psbC Photosystem II CP43 reaction center protein in Oryza sativa

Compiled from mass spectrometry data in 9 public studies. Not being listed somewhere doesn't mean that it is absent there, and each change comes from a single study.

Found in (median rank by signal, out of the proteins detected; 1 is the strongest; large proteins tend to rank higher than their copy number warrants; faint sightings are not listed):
* leaf  #39 of 6800 (6 studies, 17 to 180)
* shoot  #42 of 4300 (1 study)
* shoot (Oryza sativa with Rhizoctonia solani)  #42 of 4300 (1 study)
* seedling  #230 of 4200 (1 study)
* leaf (Oryza sativa with Schizotetranychus oryzae)  #350 of 510 (1 study)
* seed  #4000 of 6000 (1 study)

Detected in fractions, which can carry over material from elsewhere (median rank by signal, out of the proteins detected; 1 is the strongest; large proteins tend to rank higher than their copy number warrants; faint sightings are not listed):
* shoot, extracellular vesicles (Oryza sativa with Rhizoctonia solani)  #17 of 3300 (1 study)
* chloroplasts, membranes  #7 of 440 (1 study)
* shoot, extracellular vesicles  #28 of 3900 (1 study)

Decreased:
* leaves of greenhouse-grown Oryza sativa cv. Nipponbare plants; Schizotetranychus oryzae infestation vs control: 2.3-fold (n=3)

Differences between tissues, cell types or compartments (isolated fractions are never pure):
* Oryza sativa; seed vs leaf: 86-fold lower (n=3)